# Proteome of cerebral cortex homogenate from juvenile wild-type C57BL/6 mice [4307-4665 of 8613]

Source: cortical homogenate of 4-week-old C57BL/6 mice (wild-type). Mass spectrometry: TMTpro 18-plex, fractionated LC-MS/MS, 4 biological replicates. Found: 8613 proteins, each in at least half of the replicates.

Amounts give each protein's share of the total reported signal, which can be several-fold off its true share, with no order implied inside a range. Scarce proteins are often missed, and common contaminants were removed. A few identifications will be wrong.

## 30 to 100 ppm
gene_name	protein
Abcb10	ATP-binding cassette sub-family B member 10, mitochondrial
Adcyap1r1	Pituitary adenylate cyclase-activating polypeptide type I receptor
Adissp	Adipose-secreted signaling protein
Afg1l	AFG1-like ATPase
Agfg2	Arf-GAP domain and FG repeat-containing protein 2
Agpat1	1-acyl-sn-glycerol-3-phosphate acyltransferase alpha
Ahdc1	Transcription factor Gibbin
Aldh3b1	Aldehyde dehydrogenase family 3 member B1
Alkbh6	Probable RNA/DNA demethylase ALKBH6
Amacr	Alpha-methylacyl-CoA racemase
Angel2	Protein angel homolog 2
Ankrd27	Ankyrin repeat domain-containing protein 27
Ankrd50	Ankyrin repeat domain 50
Anp32e	Acidic leucine-rich nuclear phosphoprotein 32 family member E
Araf	Serine/threonine-protein kinase A-Raf
Arhgap10	Rho GTPase-activating protein 10
Arl15	ADP-ribosylation factor-like protein 15
Arl5a/Arl5b	ADP-ribosylation factor-like protein 5A
Arl8a	ADP-ribosylation factor-like protein 8A
Armh3	Armadillo-like helical domain-containing protein 3
Arsa	Arylsulfatase A
Arxes2/Arxes1	Adipocyte-related X-chromosome expressed sequence 2
Asph	Aspartyl/asparaginyl beta-hydroxylase
Asphd1	Aspartate beta-hydroxylase domain-containing protein 1
Atg4b	Cysteine protease ATG4B
Atp5me	ATP synthase F(0) complex subunit e, mitochondrial
Atp5mj	ATP synthase F(0) complex subunit j, mitochondrial
B3gat3	Galactosylgalactosylxylosylprotein 3-beta-glucuronosyltransferase 3
B4gat1	Beta-1,4-glucuronyltransferase 1
Bace1	Beta-secretase 1
Baiap3	BAI1-associated protein 3
Bbs2	BBSome complex member BBS2
Bcas2	Pre-mRNA-splicing factor SPF27
Bckdk	Branched-chain alpha-ketoacid dehydrogenase kinase
Bcl11b	B-cell lymphoma/leukemia 11B
Bcl2l1	Bcl-2-like protein 1
Bola1	BolA-like protein 1
Bpnt2	Golgi-resident adenosine 3',5'-bisphosphate 3'-phosphatase
Bptf	Bromodomain PHD finger transcription factor
Brk1	Protein BRICK1
Btbd10	BTB/POZ domain-containing protein 10
C1qc	Complement C1q subcomponent subunit C
C1ql3	Complement C1q-like protein 3
Camk1	Calcium/calmodulin-dependent protein kinase type 1
Cars2	Probable cysteine--tRNA ligase, mitochondrial
Casc3	Protein CASC3
Ccdc127	Coiled-coil domain-containing protein 127
Ccdc85c	Coiled-coil domain-containing protein 85C
Cd99l2	CD99 antigen-like protein 2
Cdc27	Cell division cycle protein 27 homolog
Cdc40	Pre-mRNA-processing factor 17
Cdh7	Cadherin-7
Cdh9	Cadherin-9
Cep41	Centrosomal protein of 41 kDa
Cfdp1	Craniofacial development protein 1
Chadl	Chondroadherin-like protein
Chmp3	Charged multivesicular body protein 3
Ckm	Creatine kinase M-type
Cldn5	Claudin-5
Cntfr	Ciliary neurotrophic factor receptor subunit alpha
Cog2	Conserved oligomeric Golgi complex subunit 2
Cog8	Conserved oligomeric Golgi complex subunit 8
Commd2	COMM domain-containing protein 2
Commd5	COMM domain-containing protein 5
Coq5	2-methoxy-6-polyprenyl-1,4-benzoquinol methylase, mitochondrial
Coq8a	Atypical kinase COQ8A, mitochondrial
Cpne8	Copine-8
Cpsf3	Cleavage and polyadenylation specificity factor subunit 3
Csdc2	Cold shock domain-containing protein C2
Cstb	Cystatin-B
Cstf1	Cleavage stimulation factor subunit 1
Ctsf	Cathepsin F
Cyb5r4	Cytochrome b5 reductase 4
Dact3	Dapper homolog 3
Daglb	Diacylglycerol lipase-beta
Dcaf6	DDB1- and CUL4-associated factor 6
Dcun1d3	DCN1-like protein 3
Dcun1d4	DCN1-like protein 4
Dcx	Neuronal migration protein doublecortin
Dhrs7	Dehydrogenase/reductase SDR family member 7
Dnajb14	DnaJ homolog subfamily B member 14
Dnajc19	Mitochondrial import inner membrane translocase subunit TIM14
Dner	Delta and Notch-like epidermal growth factor-related receptor
Dnmt3a	DNA (cytosine-5)-methyltransferase 3A
Doc2a	Double C2-like domain-containing protein alpha
Dscaml1	Cell adhesion molecule DSCAML1
Dtx3	Probable E3 ubiquitin-protein ligase DTX3
Dusp15	Dual specificity protein phosphatase 15
Dym	Dymeclin
Ece1	Endothelin-converting enzyme 1
Eef1e1	Eukaryotic translation elongation factor 1 epsilon-1
Efnb1	Ephrin-B1
Efnb3	Ephrin-B3
Eif1	Eukaryotic translation initiation factor 1
Eif2ak4	eIF-2-alpha kinase GCN2
Elmod1	ELMO domain-containing protein 1
Elp5	Elongator complex protein 5
Emb	Embigin
Eogt	EGF domain-specific O-linked N-acetylglucosamine transferase
Fam151b	Protein FAM151B
Fam210b	Protein FAM210B, mitochondrial
Fam98a	Protein FAM98A
Fbxl15	F-box/LRR-repeat protein 15
Fbxo3	F-box only protein 3
Fcho1	F-BAR domain only protein 1
Fgd4	FYVE, RhoGEF and PH domain-containing protein 4
Fis1	Mitochondrial fission 1 protein
Fmo1	Flavin-containing monooxygenase 1
Folr1	Folate receptor alpha
Foxk1	Forkhead box protein K1
Gabra2	Gamma-aminobutyric acid receptor subunit alpha-2
Gadd45gip1	Large ribosomal subunit protein mL64
Galns	N-acetylgalactosamine-6-sulfatase
Galnt1	Polypeptide N-acetylgalactosaminyltransferase 1
Galnt16	Polypeptide N-acetylgalactosaminyltransferase 16
Gan	Gigaxonin
Gatd1	Glutamine amidotransferase-like class 1 domain-containing protein 1
Gfra1	GDNF family receptor alpha-1
Gfus	GDP-L-fucose synthase
Git2	ARF GTPase-activating protein GIT2
Glcci1	Glucocorticoid-induced transcript 1 protein
Gns	N-acetylglucosamine-6-sulfatase
Golph3	Golgi phosphoprotein 3
Gprasp2	G-protein coupled receptor-associated sorting protein 2
Gtf2b	Transcription initiation factor IIB
Gtf3c4	General transcription factor 3C polypeptide 4
Gtpbp4	GTP-binding protein 4
Hexim1	Protein HEXIM1
Hmg20a	High mobility group protein 20A
Hmgb3	High mobility group protein B3
Hspb1	Heat shock protein beta-1
Igsf3	Immunoglobulin superfamily member 3
Irf2bpl	Probable E3 ubiquitin-protein ligase IRF2BPL
Itga3	Integrin alpha-3
Itgb2	Integrin beta-2
Itih5	Inter-alpha-trypsin inhibitor heavy chain H5
Kank2	KN motif and ankyrin repeat domain-containing protein 2
Kcnb1	Potassium voltage-gated channel subfamily B member 1
Kcnh1	Voltage-gated delayed rectifier potassium channel KCNH1
Kcnj4	Inward rectifier potassium channel 4
Kcnn2	Small conductance calcium-activated potassium channel protein 2
Kcnt2	Potassium channel subfamily T member 2
Kctd3	BTB/POZ domain-containing protein KCTD3
Keap1	Kelch-like ECH-associated protein 1
Klhl3	Kelch-like protein 3
Larp7	La-related protein 7
Lemd2	LEM domain-containing protein 2
Lgalsl	Galectin-related protein
Lmbrd2	G-protein coupled receptor-associated protein LMBRD2
Lpcat4	Lysophospholipid acyltransferase LPCAT4
Lpgat1	Lysophosphatidylglycerol acyltransferase 1
Lpin2	Phosphatidate phosphatase LPIN2
Lrrc8d	Volume-regulated anion channel subunit LRRC8D
Lrrtm1	Leucine-rich repeat transmembrane neuronal protein 1
Lrrtm4	Leucine-rich repeat transmembrane neuronal protein 4
Luc7l2	Putative RNA-binding protein Luc7-like 2
Lyrm4	LYR motif-containing protein 4
Lzic	Protein LZIC
Maco1	Macoilin
Mapk9	Mitogen-activated protein kinase 9
Marcksl1	MARCKS-related protein
Matk	Megakaryocyte-associated tyrosine-protein kinase
Mcrip1	Mapk-regulated corepressor-interacting protein 1
Mcur1	Mitochondrial calcium uniporter regulator 1
Meaf6	Chromatin modification-related protein MEAF6
Med24	Mediator of RNA polymerase II transcription subunit 24
Megf8	Multiple epidermal growth factor-like domains protein 8
Megf9	Multiple epidermal growth factor-like domains protein 9
Men1	Menin
Mfap1b/Mfap1a	Microfibrillar-associated protein 1B
Mfsd6	Major facilitator superfamily domain-containing protein 6
Mgat5	Alpha-1,6-mannosylglycoprotein 6-beta-N-acetylglucosaminyltransferase A
Miga1	Mitoguardin 1
Mme	Neprilysin
Mob1b/Mob1a	MOB kinase activator 1B
Mon1b	Vacuolar fusion protein MON1 homolog B
Morn4	MORN repeat-containing protein 4
Mrpl11	Large ribosomal subunit protein uL11m
Mrpl21	Large ribosomal subunit protein bL21m
Mrpl23	Large ribosomal subunit protein uL23m
Mrpl30	Large ribosomal subunit protein uL30m
Mrpl33	Large ribosomal subunit protein bL33m
Mrpl40	Large ribosomal subunit protein mL40
Mrpl43	Large ribosomal subunit protein mL43
Mrpl49	Large ribosomal subunit protein mL49
Mrpl50	Large ribosomal subunit protein mL50
Mrpl58	Large ribosomal subunit protein mL62
Mrpl9	Large ribosomal subunit protein bL9m
Mrps10	Small ribosomal subunit protein uS10m
Mrps6	Small ribosomal subunit protein bS6m
Mrps7	Small ribosomal subunit protein uS7m
Mrps9	Small ribosomal subunit protein uS9m
Mt3	Metallothionein-3
Mtmr10	Myotubularin-related protein 10
Mtres1	Mitochondrial transcription rescue factor 1
Mvd	Diphosphomevalonate decarboxylase
Mylk	Myosin light chain kinase, smooth muscle
Ncbp3	Nuclear cap-binding protein subunit 3
Ncstn	Nicastrin
Ndufaf1	Complex I intermediate-associated protein 30, mitochondrial
Ndufaf5	Arginine-hydroxylase NDUFAF5, mitochondrial
Nectin3	Nectin-3
Nfu1	NFU1 iron-sulfur cluster scaffold homolog, mitochondrial
Nhsl1	NHS-like protein 1
Nkrf	NF-kappa-B-repressing factor
Nova1	RNA-binding protein Nova-1
Nptx2	Neuronal pentraxin-2
Nqo2	Ribosyldihydronicotinamide dehydrogenase [quinone]
Nrip2	Nuclear receptor-interacting protein 2
Nrn1	Neuritin
Nt5c1a	Cytosolic 5'-nucleotidase 1A
Nt5e	5'-nucleotidase
Ntrk3	NT-3 growth factor receptor
Nup58	Nucleoporin p58/p45
Nyap1	Neuronal tyrosine-phosphorylated phosphoinositide-3-kinase adapter 1
Opalin	Opalin
Ostf1	Osteoclast-stimulating factor 1
P33monox	Putative monooxygenase p33MONOX
Papss2	Bifunctional 3'-phosphoadenosine 5'-phosphosulfate synthase 2
Parg	Poly(ADP-ribose) glycohydrolase
Parl	Presenilin-associated rhomboid-like protein, mitochondrial
Parvb	Beta-parvin
Patl1	Protein PAT1 homolog 1
Pcdh8	Protocadherin-8
Pcid2	PCI domain-containing protein 2
Pcsk1	Neuroendocrine convertase 1
Pde4dip	Myomegalin
Pdlim1	PDZ and LIM domain protein 1
Pex11b	Peroxisomal membrane protein 11B
Pex6	Peroxisomal ATPase PEX6
Pfdn4	Prefoldin subunit 4
Pgrmc2	Membrane-associated progesterone receptor component 2
Phf3	PHD finger protein 3
Pld1	Phospholipase D1
Plekha1	Pleckstrin homology domain-containing family A member 1
Plekho2	Pleckstrin homology domain-containing family O member 2
Pofut2	GDP-fucose protein O-fucosyltransferase 2
Ppih	Peptidyl-prolyl cis-trans isomerase H
Ppil4	Peptidyl-prolyl cis-trans isomerase-like 4
Ppp1r16b	Protein phosphatase 1 regulatory inhibitor subunit 16B
Ppp1r8	Nuclear inhibitor of protein phosphatase 1
Ppp4c	Serine/threonine-protein phosphatase 4 catalytic subunit
Ppp4r1	Serine/threonine-protein phosphatase 4 regulatory subunit 1
Prdx4	Peroxiredoxin-4
Prkci	Protein kinase C iota type
Prps1	Ribose-phosphate pyrophosphokinase 1
Prrt1	Proline-rich transmembrane protein 1
Prune2	Protein prune homolog 2
Psme2	Proteasome activator complex subunit 2
Psme4	Proteasome activator complex subunit 4
Psph	Phosphoserine phosphatase
Ptar1	Protein prenyltransferase alpha subunit repeat containing 1
Pter	N-acetyltaurine hydrolase
Ptk7	Inactive tyrosine-protein kinase 7
Ptp4a1	Protein tyrosine phosphatase type IVA 1
Ptpn12	Tyrosine-protein phosphatase non-receptor type 12
Ptrh2	Peptidyl-tRNA hydrolase 2, mitochondrial
Rab33b	Ras-related protein Rab-33B
Rab9a	Ras-related protein Rab-9A
Rabl3	Rab-like protein 3
Rad23a	UV excision repair protein RAD23 homolog A
Rasgef1a	RasGEF domain family, member 1A
Rbm12b2/Rbm12b1	RNA-binding protein 12B-B
Rbm5	RNA-binding protein 5
Rbm8a	RNA-binding protein 8A
Rcc1	Regulator of chromosome condensation
Rela	Transcription factor p65
Rgma	Repulsive guidance molecule A
Rgs10	Regulator of G-protein signaling 10
Rhof	Rho-related GTP-binding protein RhoF
Rnps1	RNA-binding protein with serine-rich domain 1
Rpap1	RNA polymerase II-associated protein 1
Rpl37a	Large ribosomal subunit protein eL43
Rps23	Small ribosomal subunit protein uS12
Rps6ka3	Ribosomal protein S6 kinase alpha-3
Rps6kb1	Ribosomal protein S6 kinase beta-1
Rtn4rl2	Reticulon-4 receptor-like 2
S1pr1	Sphingosine 1-phosphate receptor 1
Sdc3	Syndecan-3
Sdhaf2	Succinate dehydrogenase assembly factor 2, mitochondrial
Sec14l1	SEC14-like protein 1
Sec24a	Protein transport protein Sec24A
Sec61b	Protein transport protein Sec61 subunit beta
Selenom	Selenoprotein M
Sema4b	Semaphorin-4B
Senp7	Sentrin-specific protease 7
Sgpp1	Sphingosine-1-phosphate phosphatase 1
Sh3bp4	SH3 domain-binding protein 4
Shf	SH2 domain-containing adapter protein F
Sin3b	Paired amphipathic helix protein Sin3b
Slc13a5	Na(+)/citrate cotransporter
Slc20a1	Sodium-dependent phosphate transporter 1
Slc22a17	Solute carrier family 22 member 17
Slc25a13	Electrogenic aspartate/glutamate antiporter SLC25A13, mitochondrial
Slc25a19	Mitochondrial thiamine pyrophosphate carrier
Slc25a24	Mitochondrial adenyl nucleotide antiporter SLC25A24
Slc25a29	Mitochondrial basic amino acids transporter
Slc25a44	Solute carrier family 25 member 44
Slc38a1	Sodium-coupled neutral amino acid symporter 1
Slco1c1	Solute carrier organic anion transporter family member 1C1
Smg6	Telomerase-binding protein EST1A
Smpd2	Sphingomyelin phosphodiesterase 2
Smpd4	Sphingomyelin phosphodiesterase 4
Smyd5	Protein-lysine N-trimethyltransferase SMYD5
Snf8	Vacuolar-sorting protein SNF8
Snrpc	U1 small nuclear ribonucleoprotein C
Spata2	Spermatogenesis-associated protein 2
Srpk1	SRSF protein kinase 1
Srsf11	Serine and arginine-rich splicing factor 11
Ssr1	Translocon-associated protein subunit alpha
Sst	Somatostatin
Stag2	Cohesin subunit SA-2
Sumo1	Small ubiquitin-related modifier 1
Susd2	Sushi domain-containing protein 2
Sv2c	Synaptic vesicle glycoprotein 2C
Swi5	DNA repair protein SWI5 homolog
Szt2	KICSTOR complex protein SZT2
Tab1	TGF-beta-activated kinase 1 and MAP3K7-binding protein 1
Taf15	TAF15 RNA polymerase II, TATA box binding protein (TBP)-associated factor
Taok3	Serine/threonine-protein kinase TAO3
Tcf25	Ribosome quality control complex subunit TCF25
Tdrd7	Tudor domain-containing protein 7
Tex10	Testis-expressed protein 10
Tgoln1	Trans-Golgi network integral membrane protein 1
Timm10b	Mitochondrial import inner membrane translocase subunit Tim10 B
Tinagl1	Tubulointerstitial nephritis antigen-like
Tk2	Thymidine kinase 2, mitochondrial
Tmem132e	Transmembrane protein 132E
Tmem143	Transmembrane protein 143
Tmem35a	Novel acetylcholine receptor chaperone
Tmem87a	Transmembrane protein 87A
Tmtc3	Protein O-mannosyl-transferase TMTC3
Tns3	Tensin-3
Trak1	Trafficking kinesin-binding protein 1
Trappc1	Trafficking protein particle complex subunit 1
Trappc2l	Trafficking protein particle complex subunit 2-like protein
Trpc4	Short transient receptor potential channel 4
Ttc27	Tetratricopeptide repeat protein 27
Ttc38	Tetratricopeptide repeat protein 38
Ttc39b	Tetratricopeptide repeat protein 39B
Ttr	Transthyretin
Txndc12	Thioredoxin domain-containing protein 12
Ube2d3	Ubiquitin-conjugating enzyme E2 D3
Uck1	Uridine-cytidine kinase 1
Usp20	Ubiquitin carboxyl-terminal hydrolase 20
Usp34	Ubiquitin carboxyl-terminal hydrolase 34
Usp43	Ubiquitin carboxyl-terminal hydrolase 43
Vasp	Vasodilator-stimulated phosphoprotein
Vps37b	Vacuolar protein sorting-associated protein 37B
Vps9d1	VPS9 domain-containing protein 1
Vwa1	von Willebrand factor A domain-containing protein 1
Wdr20	WD repeat-containing protein 20
Wdr33	pre-mRNA 3' end processing protein WDR33
Wdr54	WD repeat-containing protein 54
Xab2	Pre-mRNA-splicing factor SYF1
Xkr4	XK-related protein 4
Zbtb8os	Protein archease
Zdhhc8	Palmitoyltransferase ZDHHC8
Zfyve9	Zinc finger FYVE domain-containing protein